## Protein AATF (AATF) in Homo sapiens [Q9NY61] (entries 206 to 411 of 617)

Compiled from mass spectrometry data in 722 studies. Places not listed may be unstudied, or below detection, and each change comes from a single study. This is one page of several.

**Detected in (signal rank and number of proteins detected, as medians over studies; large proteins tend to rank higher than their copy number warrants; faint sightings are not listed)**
- HaCaT cells  #2700 of 7100 (4 studies, 2000 to 3100)
- Kasumi-1 cells  #2300 of 5200 (2 studies, 2000 to 2700)
- JeKo-1 cells  #2400 of 5500 (1 study)
- KM12SM cells  #2700 of 6700 (1 study)
- Calu-3 cells (Homo sapiens with Severe acute respiratory syndrome coronavirus 2)  #2800 of 7400 (4 studies, 2000 to 3400)
- OCI-AML5 cells  #2500 of 5900 (1 study)
- HGEK-16 gingival keratinocytes  #1800 of 3100 (1 study)
- HGEK-16 gingival keratinocytes (Homo sapiens with Aggregatibacter aphrophilus)  #1900 of 3300 (1 study)
- MCF7 cells  #2600 of 6400 (17 studies, middle half 1700 to 3000)
- PL-21 cells  #2500 of 5700 (1 study)
- iPS cells  #2000 of 3800 (4 studies, 1700 to 2500)
- SF188 cells  #1700 of 2800 (1 study)
- OPM-2 cells  #3000 of 8100 (1 study)
- EA.hy926 cells  #2900 of 7900 (2 studies, 2700 to 3100)
- HEK293T cells (Homo sapiens with Severe acute respiratory syndrome coronavirus 2)  #2400 of 5200 (1 study)
- HCT-15 cells  #2500 of 5900 (2 studies, 2000 to 3100)
- SW620 cells  #2700 of 6700 (4 studies, 1100 to 3400)
- HFFF-TERT fibroblasts  #2800 of 6900 (2 studies, 2600 to 2900)
- UT-7 cells  #2600 of 5900 (1 study)
- H1975 cells  #1800 of 3000 (1 study)
- HT-29 cells  #2900 of 7500 (5 studies, 1500 to 3200)
- CD34+ hematopoietic stem/progenitor cells  #2800 of 7000 (1 study)
- MM.1S cells  #2500 of 5600 (8 studies, middle half 2000 to 2600)
- iPSC-derived neurons  #2800 of 6900 (3 studies, 1800 to 3000)
- ML-2 cells  #2600 of 5800 (1 study)
- RS4;11 cells  #2600 of 5800 (1 study)
- BT-474 cells  #2600 of 5800 (4 studies, 2200 to 4000)
- OE33 cells  #2300 of 4600 (2 studies, 1400 to 3200)
- A1847 cells  #2200 of 4400 (1 study)
- 2102Ep cells  #1900 of 3200 (1 study)
- HBLAK cells  #1700 of 2400 (1 study)
- T47D cells  #2600 of 5700 (4 studies, 2100 to 3800)
- HFFF-TERT fibroblasts (Homo sapiens with Vaccinia virus)  #2800 of 6900 (2 studies, 2600 to 3100)
- OCI-Ly1 cells  #3000 of 7900 (1 study)
- Mono-Mac-6 cells  #2600 of 6000 (1 study)
- COR-L24 cells  #3200 of 8500 (1 study)
- luminal progenitor cells  #2600 of 5800 (1 study)
- embryoid bodies  #2900 of 7200 (1 study)
- MDA-MB-468 cells  #2800 of 6700 (3 studies, 1700 to 3500)
- HK-2 cells  #2300 of 4600 (2 studies, 1800 to 2900)
- glioblastoma stem cells  #2000 of 3400 (1 study)
- SET-2 cells  #2700 of 5900 (1 study)
- SKM-1 cells  #2700 of 6000 (1 study)
- GAMG cells  #2900 of 7000 (2 studies)
- LM2 cells  #3000 of 7400 (1 study)
- U-87 MG cells  #3100 of 7900 (2 studies, 2800 to 3300)
- embryonic stem cells  #3000 of 7200 (5 studies, 1100 to 3300)
- NCI-H292 cells  #2700 of 6000 (1 study)
- OMM2.3 cells  #2000 of 3300 (1 study)
- SK-N-SH cells  #2000 of 3300 (1 study)
- H4 cells  #2500 of 5100 (1 study)
- SK-N-SH cells (Homo sapiens with West Nile virus)  #2000 of 3200 (1 study)
- renal proximal tubular epithelial cells  #3100 of 7500 (1 study)
- breast tumor  #2400 of 4700 (2 studies, 2200 to 2700)
- keratinocytes  #2300 of 4200 (3 studies, 2100 to 3400)
- LPS141 cells  #2900 of 6600 (1 study)
- C-28/I2 cells  #2200 of 3800 (1 study)
- N/TERT keratinocytes  #2400 of 4700 (1 study)
- H9 embryonic stem cells  #2400 of 4600 (1 study)
- NCI-H23 cells  #2800 of 6100 (2 studies, 2400 to 3100)
- Calu-3 cells  #3100 of 7400 (2 studies, 2800 to 3300)
- pericytes  #2900 of 6500 (1 study)
- PNT1A cells  #2600 of 5300 (1 study)
- HGEK-16 gingival keratinocytes (Homo sapiens with Aggregatibacter actinomycetemcomitans)  #2100 of 3300 (1 study)
- ARPE-19 cells  #3300 of 8300 (1 study)
- THP-1 cells  #2600 of 5100 (11 studies, middle half 2000 to 2800)
- HBEC3-KT cells  #2500 of 4600 (1 study)
- SNU-423 cells  #3000 of 6600 (1 study)
- HUVEC  #2900 of 6500 (5 studies, 2200 to 3900)
- adipose-derived stem cells  #2000 of 3100 (1 study)
- cancer-associated fibroblasts  #3000 of 6700 (2 studies, 2300 to 3700)
- UM-UC-3 cells  #2400 of 4100 (2 studies, 1700 to 3100)
- OMM2.5 cells  #2100 of 3400 (1 study)
- JHOC-5 cells  #3000 of 6900 (2 studies, 2800 to 3300)
- glioblastoma cells  #2200 of 3600 (3 studies, 2100 to 3200)
- SK-N-BE(2) cells  #3000 of 6600 (2 studies, 1700 to 4300)
- proximal tubular epithelial cells  #2900 of 6400 (1 study)
- SK-HEP-1 cells  #2200 of 3600 (1 study)
- mobilized peripheral blood CD34+ cells  #3400 of 8300 (1 study)
- aortic endothelial cells  #3500 of 8600 (1 study)
- BT-549 cells  #3100 of 7000 (3 studies, 2000 to 3400)
- LS174T cells  #2900 of 6000 (1 study)
- LM3 cells  #2700 of 5300 (1 study)
- DU145 cells  #2900 of 6200 (2 studies, 2200 to 3700)
- SK-N-SH cells (Homo sapiens with Japanese encephalitis virus)  #2100 of 3200 (1 study)
- H1299 cells  #2900 of 5900 (2 studies, 2200 to 3500)
- SCC13 cells  #2500 of 4400 (1 study)
- iPSC-derived macrophages  #3600 of 9100 (1 study)
- OV81.2 cells  #3200 of 7200 (1 study)
- renal proximal tubular epithelial cells (Homo sapiens with BK polyomavirus)  #3300 of 7500 (1 study)
- OECM-1 cells  #3100 of 6700 (1 study)
- BJ-5ta cells  #3000 of 6400 (1 study)
- hematopoietic stem cells  #2200 of 3500 (1 study)
- THP-1 macrophages  #2900 of 6000 (2 studies, 2400 to 3400)
- lentoid bodies  #3500 of 8700 (1 study)
- CD34+ bone marrow cells  #2400 of 4100 (1 study)
- GP2d cells  #3000 of 6200 (1 study)
- SCaBER cells  #2800 of 5400 (1 study)
- DKFZ-BT40 cells  #2900 of 5600 (1 study)
- osteoblasts  #3200 of 7100 (1 study)
- A2780 cells  #3300 of 7600 (2 studies, 2800 to 3900)
- LNCaP cells  #3100 of 6400 (4 studies, 1900 to 3600)
- OKF6/TERT1 cells  #2500 of 4100 (1 study)
- jejunal enteroids  #3200 of 6700 (1 study)
- mesenchymal stem cells  #3200 of 6900 (2 studies, 2700 to 3700)
- A431/CCKBR cells  #2300 of 3500 (1 study)
- BxPC-3 cells  #2200 of 3400 (2 studies, 2200 to 2300)
- peripheral blood AML blasts  #2900 of 5500 (1 study)
- BT40 cells  #2600 of 4600 (1 study)
- peripheral blood leukemia cells  #2900 of 5600 (3 studies, 2500 to 3000)
- HFFF-TERT fibroblasts (Homo sapiens with Human betaherpesvirus 5)  #3300 of 7000 (2 studies, 2300 to 4200)
- Hep3B2.1-7 cells  #3200 of 6600 (1 study)
- WM239A cells  #3300 of 7200 (1 study)
- HSMM-C3 cells  #2500 of 4100 (1 study)
- QH cells  #2300 of 3500 (1 study)
- pluripotent stem cells  #3000 of 5600 (1 study)
- memory T cells  #2900 of 5500 (1 study)
- KM12C cells  #3300 of 6800 (1 study)
- brain endothelial cells  #3700 of 8500 (1 study)
- leukemic stem/progenitor cells  #3500 of 7800 (1 study)
- HCCLM3 cells  #3000 of 5800 (1 study)
- lung endothelial cells  #3700 of 8500 (1 study)
- HPAC cells  #3100 of 6100 (1 study)
- neural progenitor cells  #3500 of 7500 (2 studies, 2500 to 4400)
- HaCaT cells (Homo sapiens with Human alphaherpesvirus 1)  #3100 of 5800 (1 study)
- AML cells  #3100 of 5800 (4 studies, 2900 to 3900)
- THP-1 cells (Homo sapiens with Semliki Forest virus)  #2800 of 4900 (1 study)
- MOLT-4 cells  #3000 of 5600 (2 studies, 2900 to 3100)
- iPSC-derived cardiomyocyte differentiation culture  #2700 of 4400 (1 study)
- hTERT RPE-1 cells  #3600 of 7800 (2 studies, 3500 to 3600)
- Merkel cell carcinoma xenograft tumor (Homo sapiens with Mus musculus)  #4200 of 11000 (1 study)
- A673 cells  #3200 of 5900 (2 studies, 2900 to 3400)
- ovarian clear cell carcinoma cells  #3200 of 6100 (1 study)
- skin organoid epidermis  #3500 of 7100 (1 study)
- iPSC-derived neural cells  #3700 of 8300 (1 study)
- organotypic epidermis  #3400 of 6700 (1 study)
- IGROV1 cells  #3000 of 5200 (1 study)
- HEL cells  #3100 of 5500 (1 study)
- endothelial cells  #2700 of 4300 (1 study)
- kidney endothelial cells  #3800 of 8500 (1 study)
- H441 cells  #3600 of 7600 (3 studies, 1600 to 4100)
- naive T cells  #3100 of 5400 (1 study)
- iPSC-derived myoblasts  #3200 of 5700 (1 study)
- enteroids  #3400 of 6300 (1 study)
- metastatic pancreatic ductal adenocarcinoma tumor  #3500 of 7000 (1 study)
- astrocytes (Homo sapiens with Human immunodeficiency virus 1 with Severe acute respiratory syndrome coronavirus 2)  #3200 of 5600 (1 study)
- induced hepatocytes  #3200 of 5900 (1 study)
- bronchial epithelial cells  #3100 of 5500 (1 study)
- HLE-B3 cells  #2900 of 4600 (1 study)
- OCI-AML3 cells  #2800 of 4300 (3 studies, 2500 to 3000)
- A-498 cells  #3700 of 7400 (1 study)
- ovarian tumor  #3700 of 7300 (1 study)
- placenta barrier model  #3700 of 7200 (1 study)
- dermal fibroblasts  #3300 of 5800 (4 studies, 2600 to 5700)
- CD4+ CAR-T cells  #3100 of 5100 (1 study)
- A549 cells (Homo sapiens with Influenza B virus)  #3200 of 5300 (1 study)
- cholangiocytes  #3800 of 7500 (1 study)
- foreskin fibroblasts  #3700 of 7200 (1 study)
- astrocytes (Homo sapiens with Severe acute respiratory syndrome coronavirus 2)  #3300 of 5600 (1 study)
- cardiac endothelial cells  #4000 of 8400 (1 study)
- KM12L4a cells  #3300 of 5600 (1 study)
- CD8+ CAR-T cells  #3500 of 6400 (1 study)
- skin tumor  #3600 of 6500 (1 study)
- U251 cells  #3700 of 6600 (2 studies)
- bronchial epithelial cells (Homo sapiens with Severe acute respiratory syndrome coronavirus 2)  #3300 of 5400 (1 study)
- dermal microvascular endothelial cells  #3700 of 6700 (2 studies, 3100 to 4400)
- OVSAHO cells  #3200 of 5000 (1 study)
- CD4+CCR6+ T cells  #3200 of 5000 (1 study)
- astrocytes  #3400 of 5600 (1 study)
- SaOS-2 cells  #3800 of 7000 (1 study)
- induced neurons  #4000 of 7600 (3 studies, 3000 to 6400)
- umbilical vein endothelial cells  #3600 of 5900 (2 studies)
- iPSC-derived midbrain progenitor cells  #3800 of 6700 (1 study)
- IMR-90 cells  #4000 of 7500 (1 study)
- HFF-1 cells  #3900 of 7200 (2 studies, 3000 to 4900)
- T2 cells  #3200 of 4700 (1 study)
- KMS-34 cells  #3200 of 4700 (1 study)
- fibroblasts (Homo sapiens with human cytomegalovirus)  #3800 of 6600 (1 study)
- colon organoids  #4000 of 7500 (1 study)
- kidney tubular epithelial cells  #4500 of 9200 (1 study)
- medulloblastoma  #4200 of 7700 (2 studies, 3600 to 4800)
- breast  #3600 of 5900 (1 study)
- colorectal tumor  #4300 of 8000 (2 studies, 4200 to 4400)
- liver  #3800 of 6300 (2 studies, 3100 to 4400)
- cerebral organoids  #4100 of 7200 (4 studies, 2700 to 4900)
- ES-2 cells  #3300 of 4800 (1 study)
- AGS cells  #3500 of 5300 (3 studies, 3400 to 3900)
- neural stem cells  #4400 of 8400 (2 studies, 3900 to 4900)
- liver endothelial cells  #4400 of 8400 (1 study)
- bronchial epithelial cells (Homo sapiens with Severe acute respiratory syndrome-related coronavirus)  #3600 of 5400 (1 study)
- intestinal epithelial cell monolayers  #3600 of 5500 (1 study)
- low-grade serous ovarian carcinoma cell lines  #3600 of 5500 (1 study)
- Ewing sarcoma cells  #4100 of 7300 (1 study)
- soleus muscle  #3700 of 5800 (1 study)
- peripheral blood mononuclear cells  #3800 of 5900 (3 studies, 2500 to 4300)
- bone marrow mesenchymal stromal cells  #3700 of 5800 (1 study)
- iPSC-derived astrocytes  #4100 of 6900 (2 studies, 3300 to 4800)
- iPSC-derived microglia  #4000 of 6700 (2 studies, 3400 to 4700)
- GSC456 glioblastoma stem cells  #4100 of 7000 (1 study)
- blood outgrowth endothelial cells  #4500 of 8300 (1 study)
- NCI-H660 cells  #4800 of 9500 (1 study)
- colorectal adenoma  #3900 of 6300 (2 studies, 3300 to 4500)
- fibroblasts (Homo sapiens with Human betaherpesvirus 5)  #4100 of 6900 (1 study)
- K029A cells  #4100 of 6600 (1 study)
- head and neck squamous cell carcinoma tumor  #4800 of 9200 (1 study)
- fibroblasts (Homo sapiens with Murine respirovirus)  #4300 of 7300 (1 study)